Chlorocebus sabaeus TPX2 TPX2 microtubule nucleation factor [A0A0D9RJZ6]

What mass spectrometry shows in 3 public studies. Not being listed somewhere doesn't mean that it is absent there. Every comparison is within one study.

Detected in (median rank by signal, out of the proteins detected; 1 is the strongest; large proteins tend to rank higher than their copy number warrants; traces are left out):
  COS-7 cells [rank 1800 of 7900 (1 study)]
  Vero E6 cells (Chlorocebus sabaeus with Severe acute respiratory syndrome coronavirus 2) [rank 2000 of 5200 (2 studies, 360 to 3600)]
  Vero E6 cells [rank 2900 of 6100 (1 study)]

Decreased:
  SARS-CoV-2 infection (24 h) vs mock, in Vero E6 African green monkey kidney cells: 1.4× (n=3)